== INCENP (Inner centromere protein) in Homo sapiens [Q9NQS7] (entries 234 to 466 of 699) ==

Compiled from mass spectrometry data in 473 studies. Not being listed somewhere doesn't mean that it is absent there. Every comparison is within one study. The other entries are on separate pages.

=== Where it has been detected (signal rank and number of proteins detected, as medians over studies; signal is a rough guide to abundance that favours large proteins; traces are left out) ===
  Mono-Mac-6 cells — no. 4000 of 6000 (1 study)
  ovarian tumor — no. 4500 of 7300 (1 study)
  AsPC-1 cells — no. 4300 of 6700 (1 study)
  NCI-H2030 cells — no. 4200 of 6200 (1 study)
  RCC4 cells — no. 4200 of 6300 (1 study)
  OVCAR-8 cells — no. 4100 of 6000 (1 study)
  iPSC-derived cardiac cells — no. 4400 of 6800 (1 study)
  hTERT RPE-1 cells — no. 4800 of 7800 (2 studies, 4600 to 5000)
  MAST109 cells — no. 5100 of 8700 (1 study)
  HepG2 cells — no. 4700 of 7500 (10 studies, middle half 3500 to 5000)
  MCF7 and T47D cells — no. 4700 of 7400 (1 study)
  N/TERT-1 keratinocytes — no. 4600 of 6900 (1 study)
  HMy2.C1R cells — no. 4900 of 7700 (1 study)
  neural stem cells — no. 5100 of 8400 (2 studies, 3700 to 6600)
  TEX cells — no. 4600 of 6800 (1 study)
  A549-hACE2 cells (Homo sapiens with Severe acute respiratory syndrome coronavirus 2) — no. 4700 of 6700 (1 study)
  colorectal tumor — no. 5800 of 10000 (1 study)
  MCF10A cells — no. 4900 of 7200 (3 studies, 3300 to 6000)
  Ewing sarcoma cells — no. 5100 of 7300 (1 study)
  iPSC-derived astrocytes (Homo sapiens with JC polyomavirus) — no. 5200 of 7600 (1 study)
  Mast97 cells — no. 5600 of 8700 (1 study)
  lentoid bodies — no. 5600 of 8700 (1 study)
  KCNR cells — no. 5800 of 8700 (1 study)
  PSN1 cells — no. 5900 of 8900 (1 study)
  SW1463 cells — no. 5800 of 8600 (1 study)
  Merkel cell carcinoma xenograft tumor (Homo sapiens with Mus musculus) — no. 6700 of 11000 (1 study)

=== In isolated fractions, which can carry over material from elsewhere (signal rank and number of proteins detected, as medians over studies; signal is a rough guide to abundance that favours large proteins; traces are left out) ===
  Huh7 cells, nucleus — no. 260 of 4200 (1 study)
  Jurkat cells, extracellular vesicles — no. 290 of 4600 (1 study)
  MOLM-14 cells, extracellular vesicles — no. 380 of 2800 (1 study)
  U2OS cells, chromatin — no. 430 of 3600 (2 studies, 350 to 500)
  KBM-7 cells, chromatin — no. 520 of 3200 (1 study)
  fibroblasts, nucleus (Homo sapiens with Murine respirovirus) — no. 950 of 6600 (1 study)
  fibroblasts, nucleus — no. 1100 of 6600 (1 study)
  HEK293 cells, Sarkosyl-soluble fraction — no. 800 of 3300 (1 study)
  HEK293 cells, chromatin — no. 930 of 4500 (1 study)
  KE-37 cells, centrosomes — no. 850 of 3000 (1 study)
  HEK293F cells, nucleus — no. 1100 of 5100 (1 study)
  RPE1 cells, chromatin — no. 1100 of 4600 (1 study)

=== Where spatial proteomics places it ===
  nucleus — U2OS cells, NCI-H1975 cells, NCI-H2009 cells, NCI-H727 cells, HEK293 cells
  nucleus, including nucleolus — HCC827 cells, MCF7 cells, NCI-H322 cells, U251 cells
  chromatin — U2OS cells, THP-1 cells

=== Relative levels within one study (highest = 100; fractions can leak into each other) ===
  bone cancer cell lines 100, haematopoietic and lymphoid cancer cell lines 84, esophagus cancer cell lines 73, autonomic ganglia cancer cell lines 64, down to pleura cancer cell lines 18
  HCC1954 cells 100, BT-549 cells 88, HCC1569 cells 85, HCC1187 cells 80, down to SK-BR-3 cells 57
  SUM149PT cells 100, CAL-51 cells 79, HCC1143 cells 75, HCC38 cells 72, down to HCC1419 cells 45
  HCC1937 cells 100, HCC1599 cells 66, MDA-MB-453 cells 61, MDA-MB-231 cells 52, down to HCC2157 cells 37
  induced pluripotent stem cells 100, embryoid bodies 88, foreskin fibroblasts 26
  induced pluripotent stem cells 100, HT-29 cells 81, RKO cells 53
  embryonic stem cells 100, embryoid bodies 55, foreskin fibroblasts 52
  RS4;11 cells 100, SKM-1 cells 95, PL-21 cells 79, HEL92.1.7 cells 77, down to ME-1 cells 17
  SU.86.86 cells 100, KYSE-270 cells 89, TT cells 48, COR-L24 cells 42
  induced pluripotent stem cells 100, HUVEC 10, iPSC-derived endothelial cells 4
  Jurkat cells 100, HEK293T cells 88, CAL-33 cells 40, SK-N-AS cells 30
  skull 100, vertebra 41, pelvis 21
  PH5CH hepatocytes 100, Hep3B cells 82, HuH-6 cells 75, HLE cells 75, down to SNU-182 cells 27
  BLM cells 100, K562 cells 91, Jurkat cells 71, LPS141 cells 62, down to MCF7 cells 25
  A549 cells 100, K562 cells 51, Jurkat cells 38, HEK293 cells 22, down to LNCaP cells 4
  PH5CM-LTb1 cells 100, PH5CH-LTm cells 94, PH5CH cells 64, Hep3B cells 53, down to SNU-182 cells 18
  fractions of neural stem cells: nucleus 100, whole 10, cytosol 5

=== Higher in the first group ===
  gemcitabine (20 nM, 24 h) vs untreated, in human A375 melanoma cells: 1.8-fold (n=3)
  CR-1-31-B (10 nM, 36 h) vs DMSO, in human A375 melanoma cells: 1.6-fold (n=4)
  EBV infection (4 days) vs uninfected, in primary B cells isolated from human peripheral blood and cultured: 20-fold (n=3)
  EBV infection (7 days) vs uninfected, in primary B cells isolated from human peripheral blood and cultured: 15-fold (n=3)
  EBV infection (14 days) vs uninfected, in primary B cells isolated from human peripheral blood and cultured: 13-fold (n=3)
  EBV infection (28 days) vs uninfected, in primary B cells isolated from human peripheral blood and cultured: 7.8-fold (n=3)
  STBD1 siRNA knockdown vs control siRNA, in human clear cell renal cell carcinoma (ccRCC) cell line cells: 1.9-fold (n=3)
  covalent PIN1 inhibitor CL41 vs DMSO, in cultured human cells: 1.4-fold (n=2)
  polychromatophilic stage vs late basophilic stage, in FACS-sorted erythroid cells from in vitro differentiation of human CD34+ hematopoietic stem and progenitor cells: 1.5-fold (n=4)
  hypoxia (1% O2, 1 week) vs normoxia (21% O2), in human HEK293 wild-type cells: 2.1-fold (n=3)
  MLN4924 (2 µM, 24 h) vs DMSO, in human HEK293T cells: 1.6-fold (n=3)
  chronic heat stress 39 °C for 1 day vs 37 °C, wild type, in human HEK293T cells: 3.1-fold (n=3)
  chronic heat stress 39 °C for 1 day vs 37 °C, Hsp90α knockout, in human HEK293T cells: 2-fold (n=3)
  cPDS vs untreated, in human HEK293T cells: 1.7-fold (n=5)
  MG132 vs DMSO in complete medium, in human HEK293T cells: 1.9-fold (n=4)
  MLN4924 vs DMSO in complete medium, in human HEK293T cells: 3-fold (n=4)
  MG132 vs DMSO in cysteine-free medium, in human HEK293T cells: 1.8-fold (n=4)
  MLN4924 vs DMSO in cysteine-free medium, in human HEK293T cells: 2.4-fold (n=4)
  PNPLA3-I148M vs wild-type PNPLA3, in human Hep3B hepatoma cells with endogenous PNPLA3 (HiBiT-tagged): 1.3-fold (n=8)
  HCMV infection (48 h) vs mock, in wild-type cells, in human HFF-1 foreskin fibroblasts: 6-fold (n=4)
  HCMV infection (72 h) vs mock, in wild-type cells, in human HFF-1 foreskin fibroblasts: quantified only in WT HCMV 72h (n=4)
  HCMV infection (72 h) vs mock, in ZAP knockout cells, in human HFF-1 foreskin fibroblasts: quantified only in KO HCMV 72h (n=4)
  narciclasine (24 h) vs DMSO, in human HMC3 microglial cells: 1.6-fold (n=3)
  Torin2 (24 h) vs DMSO, in human HMC3 microglial cells: 1.5-fold (n=3)
  NCGC-6782 (1 µM, 24 h) vs DMSO, in human HT-1080 cells: 2.3-fold (n=4)
  6 h (S phase) vs 0 h after release from palbociclib arrest, in human hTERT-RPE-1 cells synchronised with palbociclib: 1.4-fold (n=2)
  10 h (G2) vs 0 h after release from palbociclib arrest, in human hTERT-RPE-1 cells synchronised with palbociclib: 2.3-fold (n=2)
  15 h (M/early G1) vs 0 h after release from palbociclib arrest, in human hTERT-RPE-1 cells synchronised with palbociclib: 3.4-fold (n=2)
  8 uM Bortezomib (4 h) vs untreated, senescent cells, in human IMR90 lung fibroblasts: 1.5-fold (n=4)
  FAM134A/B/C, TEX264 and CCPG1 quintuple knockout vs wild type, in day-12 induced neurons derived from human H9 embryonic stem cells: 1.5-fold (n=3)
  CCPG1 loss added to FAM134A/B/C and TEX264 quadruple knockout (quintuple vs quadruple knockout), in day-12 induced neurons derived from human H9 embryonic stem cells: 1.7-fold (n=3)
  ATG12 knockout vs wild type, in day-12 induced neurons derived from human H9 embryonic stem cells: 3-fold (n=3)
  iPSC 201B7 vs parental dermal fibroblasts, in human induced pluripotent stem cells 201B7 vs human dermal fibroblasts HDF1388 in culture: quantified only in iPSC (n=3)
  activation for 6 h vs unstimulated, in human Jurkat T cells: 1.5-fold (n=3)
  pitavastatin plus GGPP vs pitavastatin alone, in BRAF-inhibitor resistant cells, in human K029A melanoma cells: 1.6-fold (n=3)
  squamous cell carcinoma vs adenocarcinoma, in early-stage non-small cell lung cancer tumours: 1.3-fold (n=32)
  large cell carcinoma vs adenocarcinoma, in early-stage non-small cell lung cancer tumours: 1.5-fold (n=22)
  large cell neuroendocrine carcinoma vs adenocarcinoma, in early-stage non-small cell lung cancer tumours: 1.9-fold (n=10)
  cisplatin-resistant vs cisplatin-sensitive, in human MDA-MB-231 triple-negative breast cancer cells: 1.8-fold (n=3)
  CX-5461 (18 h) vs untreated, in human MDA-MB-231 breast cancer cells: 2.1-fold (n=5)
  CPYPP (10 µM, 24 h) vs untreated, in human MDA-MB-435 cells: 2.5-fold (n=2)
  CD44 siRNA knockdown vs control, in human MDA-MB-468 breast cancer cells: 1.4-fold (n=3)
  talazoparib (50 nM, 48 h) vs DMSO, in human MEL202 uveal melanoma cells with SF3B1 R625G mutation: 2.1-fold (n=3)
  talazoparib (50 nM, 48 h) vs DMSO, in human MEL202 R625G-DEG (SF3B1 revertant, degron knock-in) uveal melanoma cells: 1.3-fold (n=2)
  wheldone (1 µM, 24 h) vs DMSO, in human OV231 ovarian cancer cells: 1.9-fold (n=3)
  wheldone (1 µM, 24 h) vs DMSO, in human OV81.2 ovarian cancer cells: 1.5-fold (n=3)
  wheldone (1 µM, 24 h) vs DMSO, in human OVCAR3 ovarian cancer cells: 1.7-fold (n=3)
  sotorasib plus JWJ-01-306 vs sotorasib alone (5 days), in human pancreatic ductal adenocarcinoma cells: 1.7-fold (n=3)
  5 uM brequinar (24 h) vs DMSO, in human PaTu-8902 pancreatic cancer cells: 1.4-fold (n=3)
  500 nM brequinar (7 days) vs DMSO, in human PaTu-8902 pancreatic cancer cells: 1.9-fold (n=3)
  5 uM brequinar (7 days) vs DMSO, in human PaTu-8902 pancreatic cancer cells: 1.9-fold (n=3)
  5 uM brequinar (24 h) vs DMSO, in human PaTu-8988T pancreatic cancer cells: 1.3-fold (n=3)
  PC3 prostate cancer cells vs benign RWPE-1 cells, both in MEM, in human PC3 prostate cancer cells vs human RWPE-1 benign prostate epithelial cells: 1.8-fold (n=3)
  JNJ-64619178 plus indisulam (96 h) vs DMSO, in human PSN1 pancreatic cancer cells: 1.6-fold (n=8)
  STAU1 knockdown vs control, in human RD embryonal rhabdomyosarcoma cells: 1.8-fold (n=3)
  VZV infection (30 h) vs uninfected, in human SK-N-BE2 neuroblastoma cells: 1.9-fold (n=4)
  500 nM decitabine vs untreated, in human SKOV3-IP1 ovarian cancer cells: 1.5-fold (n=3)
  oxaliplatin vs untreated, both with scramble siRNA, in human SW620 colorectal cancer cells: 5.8-fold (n=3)
  DON vs untreated, in human U1 promonocytic cells latently infected with HIV-1: 1.4-fold (n=3)
  DON plus prostratin vs untreated, in human U1 promonocytic cells latently infected with HIV-1: 1.3-fold (n=3)
  10 µM ALGERNON (72 h) vs untreated, in human U251 glioblastoma cells: 2.3-fold (n=3)
  DYRK1A knockdown (doxycycline 72 h) vs same cells without doxycycline, in human U251 glioblastoma cells carrying doxycycline-inducible shRNA: 1.9-fold (n=3)
  temozolomide for 6 days vs untreated, in human U251 glioblastoma cells under continuous temozolomide treatment: 1.7-fold (n=5)
  temozolomide for 21 days vs untreated, in human U251 glioblastoma cells under continuous temozolomide treatment: 1.6-fold (n=5)
  CPSF6 knockdown vs non-silencing control, both at 32 °C, in human U-2 OS osteosarcoma cells: quantified only in CPSF6 KD 32 °C (n=4)
  32 °C vs 37 °C in CPSF6 knockdown cells, in human U-2 OS osteosarcoma cells: 3.4-fold (n=4)

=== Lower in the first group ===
  6 Gy irradiation (48 h) vs untreated, in PBRM1 knockout cells, in human 1BR3-hTERT immortalized fibroblasts: 2.6-fold (n=2)
  PeS-9 (4 µM, 48 h) vs DMSO vehicle, in human 22Rv1 prostate cancer cells: 2.2-fold (n=3)
  gemcitabine plus JNK-IN-8 vs gemcitabine alone, in human A375 melanoma cells: 1.8-fold (n=3)
  vemurafenib (24 h) vs untreated, in human A375 melanoma cells: 3.2-fold (n=3)
  riboflavin-deficient vs 1 µM riboflavin medium, 144 h, in human A375 melanoma cells: 3-fold (n=5)
  gefitinib (48 h) vs untreated, both with control siRNA, in human A431 epidermoid carcinoma cells: 1.4-fold (n=3)
  PR8 wild-type influenza A virus infection vs mock, in human A549 cells: 1.7-fold (n=6)
  bleomycin (60 ug/mL, 72 h) vs DMSO control, in human A549 lung adenocarcinoma cells: quantified only in DMSO control (n=5)
  influenza A virus infection (18 h) vs mock, in human A549 cells: 2-fold (n=3)
  tubercidin vs DMSO, SARS-CoV infected, in human A549-ACE2 cells: 1.8-fold (n=4)
  LPS (24 h) vs untreated, in differentiated polarized monolayers of human ARPE-19 cells: 1.5-fold (n=3)
  tazemetostat vs DMSO, wild-type HIV-1 infection, in human CD4+ T cells infected in vitro with wild-type HIV-1: 2.1-fold (n=6)
  3 µM Compound X (18 h) vs DMSO vehicle, in primary human intrahepatic cholangiocytes grown in culture: 2-fold (n=3)
  cortical organoids (IDMA medium) vs undifferentiated iPSCs, in 10-week cortical organoids differentiated from human induced pluripotent stem cells vs human induced pluripotent stem cells (UCLiOO017-A-1 line): quantified only in iPSC (n=3)
  Torin vs DMSO, in cultured human cells (FamB set): 1.3-fold (n=4)
  14 days of differentiation (PBS) vs undifferentiated, in human neural stem cells differentiated in culture for 14 days vs human neural stem cells in culture: 1.9-fold (n=3)
  menadione vs untreated, in human DU145 prostate cancer cells: 1.5-fold (n=4)
  embryoid body differentiation vs undifferentiated stem cells, in embryoid bodies differentiated from human H9 embryonic stem cells vs human H9 embryonic stem cells: 1.3-fold (n=3)
  embryoid body differentiation vs undifferentiated stem cells, in embryoid bodies differentiated from human HS980 embryonic stem cells vs human HS980 embryonic stem cells: 1.8-fold (n=3)
  orthochromatic stage vs polychromatophilic stage, in FACS-sorted erythroid cells from in vitro differentiation of human CD34+ hematopoietic stem and progenitor cells: 2.1-fold (n=4)
  doxycycline-induced EWSR1-FLI1 knockdown vs untreated, in human EW-1 Ewing sarcoma cells with doxycycline-inducible EWSR1-FLI1 shRNA: 1.8-fold (n=3)
  doxycycline-induced EWSR1-FLI1 knockdown vs untreated, in human EW-7 Ewing sarcoma cells with doxycycline-inducible EWSR1-FLI1 shRNA: 1.6-fold (n=3)
  5 µM FRB44 vs untreated, in patient-derived GNS166 glioma stem cells cultured as adherent neural stem cell cultures: 4.3-fold (n=4)
  5 µM FRB56 vs untreated, in patient-derived GNS166 glioma stem cells cultured as adherent neural stem cell cultures: 4.3-fold (n=4)
  gefitinib-resistant HCC827/GR vs parental HCC827, in human HCC827 lung adenocarcinoma cells: 12-fold (n=3)
  BI03058451 (1 µM, 24 h) vs DMSO, in human HEK293 cells: 1.6-fold (n=3)
  cycloheximide (100 µg/ml, 24 h) vs DMSO, in human HEK293 cells: 1.5-fold (n=3)
  CC-885 (1 µM, 24 h) vs DMSO, in human HEK293 cells: 1.4-fold (n=3)
  AOX expression in COX6B1 knockout vs COX6B1 knockout, in human HEK293 cells: 1.6-fold (n=3)
  cysteine-free medium vs complete medium (24 h), in human HEK293T cells: 1.6-fold (n=4)
  CD44 siRNA knockdown vs control, in human Hs578T breast cancer cells: 2-fold (n=3)
  RSL3 vs vehicle (DMSO), in human HT-1080 fibrosarcoma cells: 1.6-fold (n=3)
  PHD2 and GSTP1 double knockout vs control, in human HT29 colorectal cancer cells: 2.2-fold (n=3)
  replicative senescent vs proliferative, in NP-40-insoluble fraction of human IMR90 lung fibroblasts: 2.7-fold (n=4)
  replicative senescent vs proliferative, both ATP-supplemented, in NP-40-insoluble fraction of human IMR90 lung fibroblasts: 2.9-fold (n=4)
  replicative senescent vs proliferative, in total lysate of human IMR90 lung fibroblasts: 2.3-fold (n=4)
  Inflachromene (5 days) vs untreated, in proliferative early-passage human IMR90 lung fibroblasts: quantified only in untreated (n=3)
  serum starvation (0.01% FBS, 1 day) vs complete medium, in proliferative early-passage human IMR90 lung fibroblasts: 7.9-fold (n=3)
  hydrogen peroxide (2 h, lysed 24 h later) vs untreated, in proliferative early-passage human IMR90 lung fibroblasts: 2.8-fold (n=3)
  replicative senescence vs proliferative cells, in human IMR90 lung fibroblasts: 2-fold (n=4)
  replicative senescence vs proliferative, in human IMR90 lung fibroblasts: 1.6-fold (n=4)
  induced hepatocytes vs iPSCs, both control, in induced hepatocytes differentiated from human iPSCs in culture vs human induced pluripotent stem cells: quantified only in iPSC control (n=5)
  Ngn2-induced neurons (18 days) vs hiPSCs, in human hiPSC-derived Ngn2-induced neurons vs human hiPSCs: 26-fold (n=2)
  day 2 vs day 0 of neuronal differentiation, in H9 human embryonic stem cells differentiating into induced neurons by NGN2 induction: 2-fold (n=2)
  day 4 vs day 0 of neuronal differentiation, in H9 human embryonic stem cells differentiating into induced neurons by NGN2 induction: 4.2-fold (n=2)
  day 6 vs day 0 of neuronal differentiation, in H9 human embryonic stem cells differentiating into induced neurons by NGN2 induction: 4.1-fold (n=2)
  day 8 vs day 0 of neuronal differentiation, in H9 human embryonic stem cells differentiating into induced neurons by NGN2 induction: 4-fold (n=2); this study has 2 more such comparisons
  day 7 of neuronal induction vs undifferentiated iPSCs, in human iPSC-derived cells carrying doxycycline-inducible NGN2, cultured feeder-free: quantified only in iPSC (n=3)
  day 14 of neuronal induction vs undifferentiated iPSCs, in human iPSC-derived cells carrying doxycycline-inducible NGN2, cultured feeder-free: 11-fold (n=3)
  day 60 vs day 5 of maturation, wild type, in human iPSC-derived cardiomyocytes: quantified only in WT day 5 (n=3)
  iPSC-derived endothelial cells (day 21) vs undifferentiated iPSCs, in human iPSC-derived endothelial cells vs human induced pluripotent stem cells: 24-fold (n=3)
  day 17 of differentiation vs day 0, in human induced pluripotent stem cells differentiated into keratinocytes in culture: 5-fold (n=5)
  day 3 of neuronal differentiation vs undifferentiated iPSCs, in human KOLF2.1J iPSCs differentiated into neurons in culture: 1.6-fold (n=5)
  day 7 of neuronal differentiation vs undifferentiated iPSCs, in human KOLF2.1J iPSCs differentiated into neurons in culture: 8.7-fold (n=5)
  day 10 of neuronal differentiation vs undifferentiated iPSCs, in human KOLF2.1J iPSCs differentiated into neurons in culture: 35-fold (n=5)
  day 14 of neuronal differentiation vs undifferentiated iPSCs, in human KOLF2.1J iPSCs differentiated into neurons in culture: 3.9-fold (n=5)
  day 21 of neuronal differentiation vs undifferentiated iPSCs, in human KOLF2.1J iPSCs differentiated into neurons in culture: 17-fold (n=5)
  day 4 of differentiation vs day 0 iPSCs, in human Ff-I01 iPSCs differentiated into hepatocyte-like cells in 2D culture: 4.2-fold (n=2)
  day 7 of differentiation vs day 0 iPSCs, in human Ff-I01 iPSCs differentiated into hepatocyte-like cells in 2D culture: 1.9-fold (n=3)
  day 9 of differentiation vs day 0 iPSCs, in human Ff-I01 iPSCs differentiated into hepatocyte-like cells in 2D culture: 1.6-fold (n=3)
  day 11 of differentiation vs day 0 iPSCs, in human Ff-I01 iPSCs differentiated into hepatocyte-like cells in 2D culture: 3.3-fold (n=3); this study has 3 more such comparisons
  apical-out suspension culture vs Matrigel culture, both in differentiation medium for 6 days, in human jejunal enteroids derived from adult stem cells: quantified only in Matrigel enteroids (n=4)
  pitavastatin (24 h) vs DMSO, in BRAF-inhibitor resistant cells, in human K029A melanoma cells: 1.6-fold (n=3)
  PMA vs untreated, in SNORD127-inactivated cells, in human K562 cells with SNORD127 gene inactivated: 1.7-fold (n=3)
  PMA vs untreated, in SNORD98-inactivated cells, in human K562 cells with SNORD98 gene inactivated: 1.6-fold (n=4)
  PMA vs untreated, in SNORD91A-inactivated cells, in human K562 cells with SNORD91A gene inactivated: 1.7-fold (n=4)
  MYLIP knockdown vs non-targeting control, in lysosomes isolated by Lyso-IP from human K562 CRISPRi cells (total lysosomal extract): 1.4-fold (n=3)
  ATP6V1E1 knockdown vs non-targeting control, in lysosomes isolated by Lyso-IP from human K562 CRISPRi cells (total lysosomal extract): 2.6-fold (n=3)
  imatinib-resistant ImR vs parental K562, both drug-free, in human K562 chronic myeloid leukemia cells and their imatinib-resistant derivative ImR: 1.4-fold (n=4)
  imatinib vs untreated in K562, in human K562 chronic myeloid leukemia cells and their imatinib-resistant derivative ImR: 1.6-fold (n=4)
  differentiation day 1 (24 h) vs proliferating myoblasts (day -1), in immortalized human KM155C25 skeletal muscle satellite cells: 2.4-fold (n=3)
  differentiation day 2 (48 h) vs proliferating myoblasts (day -1), in immortalized human KM155C25 skeletal muscle satellite cells: 3-fold (n=3)
  differentiation day 3 (72 h) vs proliferating myoblasts (day -1), in immortalized human KM155C25 skeletal muscle satellite cells: 3.1-fold (n=3)
  differentiation day 4 (96 h) vs proliferating myoblasts (day -1), in immortalized human KM155C25 skeletal muscle satellite cells: 3.4-fold (n=3)
  10 nM R1881 vs ethanol vehicle, in human LNCaP cells grown in charcoal-stripped serum medium: 2.9-fold (n=3)
  compound T (48 h) vs DMSO, in human LNCaP cells: 3.6-fold (n=3)
  STARD7 shRNA knockdown vs control shRNA, in human MCF7 breast cancer cells: 3.2-fold (n=3)
  palbociclib (7 days) vs DMSO, in serum-containing medium, in human MDA-MB-231 breast cancer cells: 3.1-fold (n=2)
  palbociclib (7 days) vs DMSO, serum-free medium for the last 24 h, in human MDA-MB-231 breast cancer cells: 3.5-fold (n=3)
  doxycycline-induced CTTN knockdown vs uninduced, in Mel-167 circulating melanoma tumor cell line with doxycycline-inducible CTTN shRNA: 3.7-fold (n=3)
  JPH203 vs untreated, in human MIA PaCa-2 pancreatic cancer cells: 1.3-fold (n=3)
  palbociclib (24 h) vs DMSO, in human MM.1S multiple myeloma cells: 1.7-fold (n=2)
  YKL-06-102 (24 h) vs DMSO, in human MM.1S multiple myeloma cells: 1.5-fold (n=2)
  100 nM crenolanib vs DMSO control, in extracellular vesicles secreted by human MOLM-14 acute myeloid leukemia cells: 2.4-fold (n=3)
  10 nM crenolanib plus 50 nM HPI-1 vs DMSO control, in extracellular vesicles secreted by human MOLM-14 acute myeloid leukemia cells: 1.7-fold (n=3)
  ALKAL2 with lorlatinib vs ALKAL2 alone, 24 h, in human NB1 neuroblastoma cells: 1.4-fold (n=2)
  IFN-γ (48 h) vs no IFN-γ, both with negative control siRNA, in human NCI-H1944 lung adenocarcinoma cells: 1.3-fold (n=3)
  IFN-γ (24 h) vs no IFN-γ, both with PTP4A1 siRNA, in human NCI-H1944 lung adenocarcinoma cells: 1.4-fold (n=3)
  IFN-γ (48 h) vs no IFN-γ, both with PTP4A1 siRNA, in human NCI-H1944 lung adenocarcinoma cells: 1.7-fold (n=3)
  ONECUT2 induction with doxycycline vs uninduced, in human NCI-H510 small cell lung cancer cells with doxycycline-inducible ONECUT2: 2-fold (n=4)
  compound T (48 h) vs DMSO, in human NCI-H660 cells: 1.6-fold (n=3)
  day 21 neural stem cells vs day 0 iPSCs, in 3D neural stem cell spheroids derived from human SBAD2 iPSCs by neural induction vs human SBAD2 induced pluripotent stem cells: quantified only in hiPSC D0 (n=5)
  doxycycline-induced CDS2 knockout vs DMSO vehicle, in human OMM2.5 uveal melanoma cells expressing Cas9 with a doxycycline-inducible CDS2 sgRNA: 3.7-fold (n=3)
  MEK inhibitor (72 h) vs DMSO, in human high-grade serous ovarian cancer cells: 5.3-fold (n=3)
  RMC-7977 (24 h) vs DMSO, in human PANC-1 pancreatic cancer cells: 2.6-fold (n=3)
  RMC-7977 (168 h) vs DMSO, in human PANC-1 pancreatic cancer cells: 2.5-fold (n=3)
  sotorasib (3 days) vs DMSO, in human pancreatic ductal adenocarcinoma cells: 1.6-fold (n=3)
  sotorasib (5 days) vs DMSO, in human pancreatic ductal adenocarcinoma cells: 2.2-fold (n=3)
  day 59 duct-like organoids vs day 13 pancreatic progenitors, in pancreatic cells differentiated in vitro from human embryonic stem cell line HUES8: 2.2-fold (n=3)
  compound T (48 h) vs DMSO, in human PC3 cells: 5.1-fold (n=3)
  ZNF217 knockout vs wild type, in human RC-K8 lymphoma cell clones: 1.5-fold (n=4)
  day 3 vs day 0 of neuronal induction, 2D culture, in human ReNcell neural stem cells differentiated into neurons: 12-fold (n=2)
  day 8 vs day 0 of neuronal induction, 2D culture, in human ReNcell neural stem cells differentiated into neurons: 7.7-fold (n=2)
  day 18 vs day 0 of neuronal induction, 2D culture, in human ReNcell neural stem cells differentiated into neurons: 4.9-fold (n=2)
  day 3 vs day 0 of neuronal induction, 3D culture, in human ReNcell neural stem cells differentiated into neurons: 2.2-fold (n=2)
  day 8 vs day 0 of neuronal induction, 3D culture, in human ReNcell neural stem cells differentiated into neurons: 1.6-fold (n=2)
  retinoic acid then retinoic acid plus TPA in 10% FBS for 6 days vs undifferentiated, in human SH-SY5Y neuroblastoma cells: 3-fold (n=3)
  differentiation for 10 days vs undifferentiated, wild type, in human SH-SY5Y neuroblastoma cells: quantified only in WT undifferentiated (n=3)
  10-fold excess cysteine vs complete medium (24 h), in human SKBR3 cells: 2.1-fold (n=3)